Title: Gallus gallus NUDT2 (Bis(5'-nucleosyl)-tetraphosphatase [asymmetrical]) [R4GJX0]

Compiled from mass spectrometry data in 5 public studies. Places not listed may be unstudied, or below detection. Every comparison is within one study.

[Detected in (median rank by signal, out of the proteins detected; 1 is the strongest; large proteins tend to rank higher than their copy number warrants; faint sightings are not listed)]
• brain; no. 2400 of 6300 (1 study)
• midbrain; no. 2600 of 5800 (1 study)
• liver; no. 2700 of 5300 (1 study)
• chondrogenic micromass culture; no. 4000 of 5900 (1 study)
• DT40 cells; no. 4200 of 6100 (1 study)

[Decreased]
• day 15 vs day 1 of chondrogenic culture — chondrogenic micromass cultures from chicken embryonic limb bud chondroprogenitor cells — 1.7-fold (n=3)